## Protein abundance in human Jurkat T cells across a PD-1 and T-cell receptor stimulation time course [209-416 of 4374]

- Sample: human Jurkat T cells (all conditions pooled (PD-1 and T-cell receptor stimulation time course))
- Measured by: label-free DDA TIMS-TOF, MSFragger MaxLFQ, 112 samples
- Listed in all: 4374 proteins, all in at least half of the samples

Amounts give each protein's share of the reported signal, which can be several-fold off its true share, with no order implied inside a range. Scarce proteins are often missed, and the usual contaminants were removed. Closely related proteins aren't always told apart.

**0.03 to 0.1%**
gene	protein name
ACAT2	Acetyl-CoA acetyltransferase, cytosolic
ACLY	ATP-citrate synthase
ACOT7	Cytosolic acyl coenzyme A thioester hydrolase
ACTN4	Alpha-actinin-4
ACTR2	Actin-related protein 2
ACTR3	Actin-related protein 3
ADH5	Alcohol dehydrogenase class-3
AHSA1	Activator of 90 kDa heat shock protein ATPase homolog 1
ALDOC	Fructose-bisphosphate aldolase C
ALYREF	THO complex subunit 4
ANP32B	Acidic leucine-rich nuclear phosphoprotein 32 family member B
ANXA2	Annexin A2
APRT	Adenine phosphoribosyltransferase
ARF1	ADP-ribosylation factor 1
ARF5	ADP-ribosylation factor 5
ATIC	Bifunctional purine biosynthesis protein ATIC
ATP5PO	ATP synthase peripheral stalk subunit OSCP, mitochondrial
BANF1	Barrier-to-autointegration factor
BOLA2	BolA-like protein 2
BUB3	Mitotic checkpoint protein BUB3
CANX	Calnexin
CAPG	Macrophage-capping protein
CAPRIN1	Caprin-1
CAPZA2	F-actin-capping protein subunit alpha-2
CAPZB	F-actin-capping protein subunit beta
CARHSP1	Calcium-regulated heat-stable protein 1
CBX3	Chromobox protein homolog 3
CCDC88B	Coiled-coil domain-containing protein 88B
CHORDC1	Cysteine and histidine-rich domain-containing protein 1
CLTC	Clathrin heavy chain 1
COX17	Cytochrome c oxidase copper chaperone
COX4I1	Cytochrome c oxidase subunit 4 isoform 1, mitochondrial
CSE1L	Exportin-2
CSNK2B	Casein kinase II subunit beta
CTNNB1	Catenin beta-1
CTSC	Dipeptidyl peptidase 1
CYCS	Cytochrome c
DDX17	Probable ATP-dependent RNA helicase DDX17
DHX15	ATP-dependent RNA helicase DHX15
DIAPH1	Protein diaphanous homolog 1
DLAT	Dihydrolipoyllysine-residue acetyltransferase component of pyruvate dehydrogenase complex, mitochondrial
DLD	Dihydrolipoyl dehydrogenase, mitochondrial
DNAJA1	DnaJ homolog subfamily A member 1
DUT	Deoxyuridine 5'-triphosphate nucleotidohydrolase, mitochondrial
DYNLL1	Dynein light chain 1, cytoplasmic
EEF1D	Elongation factor 1-delta
EFTUD2	116 kDa U5 small nuclear ribonucleoprotein component
EIF2B2	Translation initiation factor eIF2B subunit beta
EIF2S1	Eukaryotic translation initiation factor 2 subunit 1
EIF2S3	Eukaryotic translation initiation factor 2 subunit 3
EIF3M	Eukaryotic translation initiation factor 3 subunit M
EIF4A3	Eukaryotic initiation factor 4A-III
EIF6	Eukaryotic translation initiation factor 6
ELOC	Elongin-C
ERH	Enhancer of rudimentary homolog
ESD	S-formylglutathione hydrolase
FARSB	Phenylalanine--tRNA ligase beta subunit
FERMT3	Fermitin family homolog 3
FKBP3	Peptidyl-prolyl cis-trans isomerase FKBP3
FLNA	Filamin-A
FLNB	Filamin-B
FUBP1	Far upstream element-binding protein 1
FUS	RNA-binding protein FUS
GINS1	DNA replication complex GINS protein PSF1
GLO1	Lactoylglutathione lyase
GNB2	Guanine nucleotide-binding protein G(I)/G(S)/G(T) subunit beta-2
GSPT1	Eukaryotic peptide chain release factor GTP-binding subunit ERF3A
GSR	Glutathione reductase, mitochondrial
GSTO1	Glutathione S-transferase omega-1
H2AZ1	Histone H2A.Z
HADH	Hydroxyacyl-coenzyme A dehydrogenase, mitochondrial
HDAC1	Histone deacetylase 1
HMGA1	High mobility group protein HMG-I/HMG-Y
HMGCS1	Hydroxymethylglutaryl-CoA synthase, cytoplasmic
HNRNPA0	Heterogeneous nuclear ribonucleoprotein A0
HNRNPAB	Heterogeneous nuclear ribonucleoprotein A/B
HNRNPC	Heterogeneous nuclear ribonucleoproteins C1/C2
HNRNPR	Heterogeneous nuclear ribonucleoprotein R
HSD17B10	3-hydroxyacyl-CoA dehydrogenase type-2
HSPA4	Heat shock 70 kDa protein 4
IDH3B	Isocitrate dehydrogenase [NAD] subunit beta, mitochondrial
ILF2	Interleukin enhancer-binding factor 2
ILF3	Interleukin enhancer-binding factor 3
IMPDH2	Inosine-5'-monophosphate dehydrogenase 2
JPT1	Jupiter microtubule associated homolog 1
KHDRBS1	KH domain-containing, RNA-binding, signal transduction-associated protein 1
KHSRP	Far upstream element-binding protein 2
KPNB1	Importin subunit beta-1
LARS1	Leucine--tRNA ligase, cytoplasmic
LCK	Tyrosine-protein kinase Lck
LSM3	U6 snRNA-associated Sm-like protein LSm3
MACROH2A1	Core histone macro-H2A.1
MAGOH	Protein mago nashi homolog
MAPRE1	Microtubule-associated protein RP/EB family member 1
MAT2A	S-adenosylmethionine synthase isoform type-2
MCM7	DNA replication licensing factor MCM7
MDH1	Malate dehydrogenase, cytoplasmic
MZB1	Marginal zone B- and B1-cell-specific protein
NAP1L4	Nucleosome assembly protein 1-like 4
NHERF1	Na(+)/H(+) exchange regulatory cofactor NHE-RF1
NME1	Nucleoside diphosphate kinase A
NOLC1	Nucleolar and coiled-body phosphoprotein 1
NUDC	Nuclear migration protein nudC
NUP155	Nuclear pore complex protein Nup155
OSBP	Oxysterol-binding protein 1
PABPC4	Polyadenylate-binding protein 4
PAK2	Serine/threonine-protein kinase PAK 2
PCBP2	Poly(rC)-binding protein 2
PHB2	Prohibitin-2
PHGDH	D-3-phosphoglycerate dehydrogenase
PIN1	Peptidyl-prolyl cis-trans isomerase NIMA-interacting 1
POLE3	DNA polymerase epsilon subunit 3
POLR3F	DNA-directed RNA polymerase III subunit RPC6
PPA1	Inorganic pyrophosphatase
PPIB	Peptidyl-prolyl cis-trans isomerase B
PPP1CA	Serine/threonine-protein phosphatase PP1-alpha catalytic subunit
PPP2R1A	Serine/threonine-protein phosphatase 2A 65 kDa regulatory subunit A alpha isoform
PRDX5	Peroxiredoxin-5, mitochondrial
PRKAR1A	cAMP-dependent protein kinase type I-alpha regulatory subunit
PRKCSH	Glucosidase 2 subunit beta
PRPF8	Pre-mRNA-processing-splicing factor 8
PSMA1	Proteasome subunit alpha type-1
PSMA2	Proteasome subunit alpha type-2
PSMA3	Proteasome subunit alpha type-3
PSMA6	Proteasome subunit alpha type-6
PSMA7	Proteasome subunit alpha type-7
PSMB1	Proteasome subunit beta type-1
PSMB3	Proteasome subunit beta type-3
PSMB7	Proteasome subunit beta type-7
PSMC2	26S proteasome regulatory subunit 7
PSMC3	26S proteasome regulatory subunit 6A
PSMD11	26S proteasome non-ATPase regulatory subunit 11
PSMD2	26S proteasome non-ATPase regulatory subunit 2
PSMD6	26S proteasome non-ATPase regulatory subunit 6
PSME1	Proteasome activator complex subunit 1
RAC2	Ras-related C3 botulinum toxin substrate 2
RBM3	RNA-binding protein 3
RBMX	RNA-binding motif protein, X chromosome
RCC2	Protein RCC2
RHOA	Transforming protein RhoA
RPL10A	Large ribosomal subunit protein uL1
RPL12	Large ribosomal subunit protein uL11
RPL13	Large ribosomal subunit protein eL13
RPL22	Large ribosomal subunit protein eL22
RPL23A	Large ribosomal subunit protein uL23
RPL27A	Large ribosomal subunit protein uL15
RPL34	Large ribosomal subunit protein eL34
RPL37A	Large ribosomal subunit protein eL43
RPL38	Large ribosomal subunit protein eL38
RPL9	Large ribosomal subunit protein uL6
RPS10	Small ribosomal subunit protein eS10
RPS11	Small ribosomal subunit protein uS17
RPS14	Small ribosomal subunit protein uS11
RPS15	Small ribosomal subunit protein uS19
RPS15A	Small ribosomal subunit protein uS8
RPS16	Small ribosomal subunit protein uS9
RPS20	Small ribosomal subunit protein uS10
RPS23	Small ribosomal subunit protein uS12
RPS24	Small ribosomal subunit protein eS24
RPS29	Small ribosomal subunit protein uS14
RPS3	Small ribosomal subunit protein uS3
RPS7	Small ribosomal subunit protein eS7
RPS9	Small ribosomal subunit protein uS4
RUVBL1	RuvB-like 1
SEPTIN6	Septin-6
SEPTIN7	Septin-7
SERBP1	SERPINE1 mRNA-binding protein 1
SETD3	Actin-histidine N-methyltransferase
SF1	Splicing factor 1
SF3B2	Splicing factor 3B subunit 2
SF3B3	Splicing factor 3B subunit 3
SH3BGRL3	SH3 domain-binding glutamic acid-rich-like protein 3
SHMT2	Serine hydroxymethyltransferase, mitochondrial
SKP1	S-phase kinase-associated protein 1
SNU13	NHP2-like protein 1
SOD1	Superoxide dismutase [Cu-Zn]
SORD	Sorbitol dehydrogenase
SPTAN1	Spectrin alpha chain, non-erythrocytic 1
SPTBN1	Spectrin beta chain, non-erythrocytic 1
SRP14	Signal recognition particle 14 kDa protein
SRP9	Signal recognition particle 9 kDa protein
SRSF10	Serine/arginine-rich splicing factor 10
SRSF7	Serine/arginine-rich splicing factor 7
SSB	Lupus La protein
STRAP	Serine-threonine kinase receptor-associated protein
STRBP	Spermatid perinuclear RNA-binding protein
SUPT16H	FACT complex subunit SPT16
SYNCRIP	Heterogeneous nuclear ribonucleoprotein Q
TAF15	TATA-binding protein-associated factor 2N
TALDO1	Transaldolase
TARDBP	TAR DNA-binding protein 43
TBCA	Tubulin-specific chaperone A
TMEM109	Voltage-gated monoatomic cation channel TMEM109
TMX1	Thioredoxin-related transmembrane protein 1
TPD52	Tumor protein D52
TRA2B	Transformer-2 protein homolog beta
TRIM28	Transcription intermediary factor 1-beta
TUBA4A	Tubulin alpha-4A chain
TUBB4A	Tubulin beta-4A chain
TUBB4B	Tubulin beta-4B chain
TXN	Thioredoxin
U2AF2	Splicing factor U2AF 65 kDa subunit
UBE2L3	Ubiquitin-conjugating enzyme E2 L3
UFD1	Ubiquitin recognition factor in ER-associated degradation protein 1
USP14	Ubiquitin carboxyl-terminal hydrolase 14
VAT1	Synaptic vesicle membrane protein VAT-1 homolog
VDAC2	Non-selective voltage-gated ion channel VDAC2
WDR1	WD repeat-containing protein 1